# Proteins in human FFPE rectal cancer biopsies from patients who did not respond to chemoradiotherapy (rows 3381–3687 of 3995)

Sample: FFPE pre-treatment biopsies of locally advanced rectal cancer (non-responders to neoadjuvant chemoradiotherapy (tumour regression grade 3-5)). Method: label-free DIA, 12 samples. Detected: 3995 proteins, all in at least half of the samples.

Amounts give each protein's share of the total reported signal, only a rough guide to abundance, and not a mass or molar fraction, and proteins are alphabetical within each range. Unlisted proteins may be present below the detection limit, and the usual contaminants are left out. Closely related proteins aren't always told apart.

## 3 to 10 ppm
Gene name	Description
ABCB10	ATP-binding cassette sub-family B member 10, mitochondrial
ABI3BP	Target of Nesh-SH3
ABRAXAS2	BRISC complex subunit Abraxas 2
ACAD10	Acyl-CoA dehydrogenase family member 10
ACBD5	Acyl-CoA-binding domain-containing protein 5
ACIN1	Apoptotic chromatin condensation inducer in the nucleus
ACSL4	Long-chain-fatty-acid--CoA ligase 4
ADAP1	Arf-GAP with dual PH domain-containing protein 1
ADAR	Double-stranded RNA-specific adenosine deaminase
AFG2A	ATPase family gene 2 protein homolog A
AGFG1	Arf-GAP domain and FG repeat-containing protein 1
AGL	Glycogen debranching enzyme
AKAP1	A-kinase anchor protein 1, mitochondrial
ALDH1A3	Retinaldehyde dehydrogenase 3
AMPD3	AMP deaminase 3
AMT	Aminomethyltransferase, mitochondrial
ANKS4B	Ankyrin repeat and SAM domain-containing protein 4B
ANP32E	Acidic leucine-rich nuclear phosphoprotein 32 family member E
APOC2	Apolipoprotein C-II
ARFGEF1	Brefeldin A-inhibited guanine nucleotide-exchange protein 1
ARHGAP18	Rho GTPase-activating protein 18
ARL5A	ADP-ribosylation factor-like protein 5A
ARRB2	Beta-arrestin-2
ARRDC1	Arrestin domain-containing protein 1
ASRGL1	Isoaspartyl peptidase/L-asparaginase
ATG5	Autophagy protein 5
ATG7	Ubiquitin-like modifier-activating enzyme ATG7
ATP2B1/ATP2B4	Plasma membrane calcium-transporting ATPase 1
ATPAF2	ATP synthase mitochondrial F1 complex assembly factor 2
AUP1	Lipid droplet-regulating VLDL assembly factor AUP1
B3GAT3	Galactosylgalactosylxylosylprotein 3-beta-glucuronosyltransferase 3
BCAM	Basal cell adhesion molecule
BCL2L13	Bcl-2-like protein 13
BLOC1S3	Biogenesis of lysosome-related organelles complex 1 subunit 3
BTN3A3	Butyrophilin subfamily 3 member A3
BUD31	Protein BUD31 homolog
C1QTNF5	Complement C1q tumor necrosis factor-related protein 5
C1R	Complement C1r subcomponent
CALB2	Calretinin
CAP2	Adenylyl cyclase-associated protein 2
CAPN6	Calpain-6
CAPS	Calcyphosin
CASP10	Caspase-10
CAVIN2	Caveolae-associated protein 2
CCDC51	Mitochondrial potassium channel
CD320	CD320 antigen
CDHR5	Cadherin-related family member 5
CDK11B	Cyclin-dependent kinase 11B
CDK18	Cyclin-dependent kinase 18
CDK6	Cyclin-dependent kinase 6
CDKN2C	Cyclin-dependent kinase 4 inhibitor C
CHI3L1	Chitinase-3-like protein 1
CHORDC1	Cysteine and histidine-rich domain-containing protein 1
CIAO1	Probable cytosolic iron-sulfur protein assembly protein CIAO1
CISD3	CDGSH iron-sulfur domain-containing protein 3, mitochondrial
CLEC3B	Tetranectin
CLIC6	Chloride intracellular channel protein 6
CMTM6	CKLF-like MARVEL transmembrane domain-containing protein 6
CNOT1	CCR4-NOT transcription complex subunit 1
CNOT9	CCR4-NOT transcription complex subunit 9
COA6	Cytochrome c oxidase assembly factor 6 homolog
COL3A1	Collagen alpha-1(III) chain
COX14	Cytochrome c oxidase assembly protein COX14
CTDSPL2	CTD small phosphatase-like protein 2
CTHRC1	Collagen triple helix repeat-containing protein 1
CTSK	Cathepsin K
CUL1	Cullin-1
CXADR	Coxsackievirus and adenovirus receptor
CYP3A5	Cytochrome P450 3A5
DBT	Lipoamide acyltransferase component of branched-chain alpha-keto acid dehydrogenase complex, mitochondrial
DCAF7	DDB1- and CUL4-associated factor 7
DCAKD	Dephospho-CoA kinase domain-containing protein
DCK	Deoxycytidine kinase
DDC	Aromatic-L-amino-acid decarboxylase
DGKA	Diacylglycerol kinase alpha
DHCR24	Delta(24)-sterol reductase
DIAPH1	Protein diaphanous homolog 1
DIAPH2	Protein diaphanous homolog 2
DIMT1	Dimethyladenosine transferase
DNAJC13	DnaJ homolog subfamily C member 13
DPP9	Dipeptidyl peptidase 9
ECI2	Enoyl-CoA delta isomerase 2
ECM1	Extracellular matrix protein 1
EIF1AX	Eukaryotic translation initiation factor 1A, X-chromosomal
ELAC2	Zinc phosphodiesterase ELAC protein 2
ELF1	ETS-related transcription factor Elf-1
ELMO1	Engulfment and cell motility protein 1
ELP1	Elongator complex protein 1
ELP3	Elongator complex protein 3
EPB41L1	Band 4.1-like protein 1
EPB41L3	Band 4.1-like protein 3
EPHB2	Ephrin type-B receptor 2
EPS8	Epidermal growth factor receptor kinase substrate 8
ERN2	Serine/threonine-protein kinase/endoribonuclease IRE2
EVL	Ena/VASP-like protein
EVPL	Envoplakin
EXOSC1	Exosome complex component CSL4
EXOSC8	Exosome complex component RRP43
FAM91A1	Protein FAM91A1
FBN1	Fibrillin-1
FBXL8	F-box/LRR-repeat protein 8
FCF1	rRNA-processing protein FCF1 homolog
FKBP8	Peptidyl-prolyl cis-trans isomerase FKBP8
FLYWCH2	FLYWCH family member 2
FMNL1	Formin-like protein 1
FOCAD	Focadhesin
GALNT3	Polypeptide N-acetylgalactosaminyltransferase 3
GATC	Glutamyl-tRNA(Gln) amidotransferase subunit C, mitochondrial
GBF1	Golgi-specific brefeldin A-resistance guanine nucleotide exchange factor 1
GDE1	Glycerophosphodiester phosphodiesterase 1
GFOD2	Glucose-fructose oxidoreductase domain-containing protein 2
GIPC2	PDZ domain-containing protein GIPC2
GLG1	Golgi apparatus protein 1
GNAI1	Guanine nucleotide-binding protein G(i) subunit alpha-1
GNL2	Nucleolar GTP-binding protein 2
GNL3	Guanine nucleotide-binding protein-like 3
GNPDA2	Glucosamine-6-phosphate deaminase 2
GPC1	Glypican-1
GPX7	Glutathione peroxidase 7
GRK2	Beta-adrenergic receptor kinase 1
GTF2B	Transcription initiation factor IIB
HAPLN1	Hyaluronan and proteoglycan link protein 1
HDAC1	Histone deacetylase 1
HDAC6	Protein deacetylase HDAC6
HDDC3	Guanosine-3',5'-bis(diphosphate) 3'-pyrophosphohydrolase MESH1
HGD	Homogentisate 1,2-dioxygenase
HGH1	Protein HGH1 homolog
HIF1AN	Hypoxia-inducible factor 1-alpha inhibitor
HLA-F	HLA class I histocompatibility antigen, alpha chain F
HSD17B2	17-beta-hydroxysteroid dehydrogenase type 2
HSD17B7	3-keto-steroid reductase/17-beta-hydroxysteroid dehydrogenase 7
HSDL1	Inactive hydroxysteroid dehydrogenase-like protein 1
ILVBL	2-hydroxyacyl-CoA lyase 2
ITGA7	Integrin alpha-7
JAGN1	Protein jagunal homolog 1
JPT1	Jupiter microtubule associated homolog 1
KDELR3	ER lumen protein-retaining receptor 3
KDM1A	Lysine-specific histone demethylase 1A
KIF15	Kinesin-like protein KIF15
KLKB1	Plasma kallikrein
LAMA4	Laminin subunit alpha-4
LANCL2	LanC-like protein 2
LARP4B	La-related protein 4B
LETMD1	LETM1 domain-containing protein 1
LGALSL	Galectin-related protein
LNPEP	Leucyl-cystinyl aminopeptidase
LRRC1	Leucine-rich repeat-containing protein 1
LRRC20	Leucine-rich repeat-containing protein 20
LZTFL1	Leucine zipper transcription factor-like protein 1
MANBA	Beta-mannosidase
MFN2	Mitofusin-2
MINDY1	Ubiquitin carboxyl-terminal hydrolase MINDY-1
MOCS2	Molybdopterin synthase sulfur carrier subunit
MPP1	55 kDa erythrocyte membrane protein
MRE11	Double-strand break repair protein MRE11
MRM3	rRNA methyltransferase 3, mitochondrial
MTHFD1L	Monofunctional C1-tetrahydrofolate synthase, mitochondrial
MTPAP	Poly(A) RNA polymerase, mitochondrial
MTX3	Metaxin-3
MUC5B	Mucin-5B
MX1	Interferon-induced GTP-binding protein Mx1
MYO1A	Unconventional myosin-Ia
MYO1G	Unconventional myosin-Ig
NAA25	N-alpha-acetyltransferase 25, NatB auxiliary subunit
NCF2	Neutrophil cytosol factor 2
NEBL	Nebulette
NFKB2	Nuclear factor NF-kappa-B p100 subunit
NHSL3	NHS-like protein 3
NIBAN1	Protein Niban 1
NLE1	Notchless protein homolog 1
NME6	Nucleoside diphosphate kinase 6
NOC4L	Nucleolar complex protein 4 homolog
NOL7	U3 small nucleolar RNA-associated protein NOL7
NUDCD3	NudC domain-containing protein 3
NUDT9	ADP-ribose pyrophosphatase, mitochondrial
NUP107	Nuclear pore complex protein Nup107
NXN	Nucleoredoxin
OAS1	2'-5'-oligoadenylate synthase 1
OGFOD3	2-oxoglutarate and iron-dependent oxygenase domain-containing protein 3
OLFML1	Olfactomedin-like protein 1
P2RX4	P2X purinoceptor 4
P3H3	Prolyl 3-hydroxylase 3
PAK4	Serine/threonine-protein kinase PAK 4
PANK3	Pantothenate kinase 3
PANK4	4'-phosphopantetheine phosphatase
PAWR	PRKC apoptosis WT1 regulator protein
PCYOX1L	Prenylcysteine oxidase 1-like
PDCL3	Phosducin-like protein 3
PEX14	Peroxisomal membrane protein PEX14
PHKG2	Phosphorylase b kinase gamma catalytic chain, liver/testis isoform
PIGK	GPI-anchor transamidase
PIH1D1	PIH1 domain-containing protein 1
PLCD3	1-phosphatidylinositol 4,5-bisphosphate phosphodiesterase delta-3
POGLUT1	Protein O-glucosyltransferase 1
POLR2G	DNA-directed RNA polymerase II subunit RPB7
PPIL3	Peptidyl-prolyl cis-trans isomerase-like 3
PPP1R18	Phostensin
PPP1R1B	Protein phosphatase 1 regulatory subunit 1B
PPP2CA	Serine/threonine-protein phosphatase 2A catalytic subunit alpha isoform
PTCD3	Small ribosomal subunit protein mS39
PTGIS	Prostacyclin synthase
PTGR3	Prostaglandin reductase 3
PTPN1	Tyrosine-protein phosphatase non-receptor type 1
QTRT2	Queuine tRNA-ribosyltransferase accessory subunit 2
RAB22A	Ras-related protein Rab-22A
RABGGTB	Geranylgeranyl transferase type-2 subunit beta
RAD21	Double-strand-break repair protein rad21 homolog
RAD50	DNA repair protein RAD50
RALGAPB	Ral GTPase-activating protein subunit beta
RARRES2	Retinoic acid receptor responder protein 2
RASAL1	RasGAP-activating-like protein 1
RCL1	RNA 3'-terminal phosphate cyclase-like protein
RCN2	Reticulocalbin-2
RFC2	Replication factor C subunit 2
RIPK3	Receptor-interacting serine/threonine-protein kinase 3
RNASE6	Ribonuclease K6
ROMO1	Reactive oxygen species modulator 1
RPF1	Ribosome production factor 1
RPP25	Ribonuclease P protein subunit p25
RPP25L	Ribonuclease P protein subunit p25-like protein
RPP38	Ribonuclease P protein subunit p38
RPS6KA4	Ribosomal protein S6 kinase alpha-4
RPTOR	Regulatory-associated protein of mTOR
RRP1	Ribosomal RNA processing protein 1 homolog A
SCGN	Secretagogin
SCRN1	Secernin-1
SDC4	Syndecan-4
SDR39U1	Epimerase family protein SDR39U1
SDSL	Serine dehydratase-like
SEC23IP	SEC23-interacting protein
SEPSECS	O-phosphoseryl-tRNA(Sec) selenium transferase
SEPTIN10	Septin-10
SGCE	Epsilon-sarcoglycan
SHPK	Sedoheptulokinase
SI	Sucrase-isomaltase, intestinal
SIGIRR	Single Ig IL-1-related receptor
SLC16A3	Monocarboxylate transporter 4
SLC25A33	Solute carrier family 25 member 33
SLC26A3	Chloride anion exchanger
SLC27A3	Long-chain fatty acid transport protein 3
SLC27A4	Long-chain fatty acid transport protein 4
SLC30A9	Proton-coupled zinc antiporter SLC30A9, mitochondrial
SLC33A1	Acetyl-coenzyme A transporter 1
SLC44A1	Choline transporter-like protein 1
SLC7A5	Large neutral amino acids transporter small subunit 1
SMARCC2	SWI/SNF complex subunit SMARCC2
SMC3	Structural maintenance of chromosomes protein 3
SMIM12	Small integral membrane protein 12
SNTB1	Beta-1-syntrophin
SORBS2	Sorbin and SH3 domain-containing protein 2
SRXN1	Sulfiredoxin-1
ST6GALNAC6	Alpha-N-acetylgalactosaminide alpha-2,6-sialyltransferase 6
STAMBP	STAM-binding protein
STRBP	Spermatid perinuclear RNA-binding protein
STRN	Striatin
STX16	Syntaxin-16
STX18	Syntaxin-18
SUPT5H	Transcription elongation factor SPT5
SUPV3L1	ATP-dependent RNA helicase SUPV3L1, mitochondrial
SWAP70	Switch-associated protein 70
SYK	Tyrosine-protein kinase SYK
SYNGR1	Synaptogyrin-1
SYNGR3	Synaptogyrin-3
SYNPO2	Synaptopodin-2
TACSTD2	Tumor-associated calcium signal transducer 2
TAOK3	Serine/threonine-protein kinase TAO3
TAPBPL	Tapasin-related protein
TBC1D13	TBC1 domain family member 13
TBCE	Tubulin-specific chaperone E
TBL1XR1	F-box-like/WD repeat-containing protein TBL1XR1
THTPA	Thiamine-triphosphatase
TIMM21	Mitochondrial import inner membrane translocase subunit Tim21
TMEM165	Putative divalent cation/proton antiporter TMEM165
TMEM223	Transmembrane protein 223
TMEM30B	Cell cycle control protein 50B
TMEM63A	Mechanosensitive cation channel TMEM63A
TNFAIP2	Tumor necrosis factor alpha-induced protein 2
TOM1L2	TOM1-like protein 2
TPPP3	Tubulin polymerization-promoting protein family member 3
TPRN	Taperin
TRIP12	E3 ubiquitin-protein ligase TRIP12
TRPM4	Transient receptor potential cation channel subfamily M member 4
TRUB1	Pseudouridylate synthase TRUB1
TSPAN15	Tetraspanin-15
TTC19	Tetratricopeptide repeat protein 19, mitochondrial
TTC22	Tetratricopeptide repeat protein 22
TTC39A	Tetratricopeptide repeat protein 39A
TUBB3	Tubulin beta-3 chain
TUSC2	Tumor suppressor candidate 2
TXNRD2	Thioredoxin reductase 2, mitochondrial
UAP1L1	UDP-N-acetylhexosamine pyrophosphorylase-like protein 1
UBE2C	Ubiquitin-conjugating enzyme E2 C
UBXN7	UBX domain-containing protein 7
UFSP2	Ufm1-specific protease 2
USP9X	Ubiquitin carboxyl-terminal hydrolase 9X
VPS45	Vacuolar protein sorting-associated protein 45
WDR4	tRNA (guanine-N(7)-)-methyltransferase non-catalytic subunit WDR4
WDR5	WD repeat-containing protein 5
XPO7	Exportin-7
XRCC1	DNA repair protein XRCC1
XYLB	Xylulose kinase
YPEL5	Protein yippee-like 5
YTHDF2	YTH domain-containing family protein 2
YY1	Transcriptional repressor protein YY1
ZNF185	Zinc finger protein 185
ZNF512	Zinc finger protein 512
ZPR1	Zinc finger protein ZPR1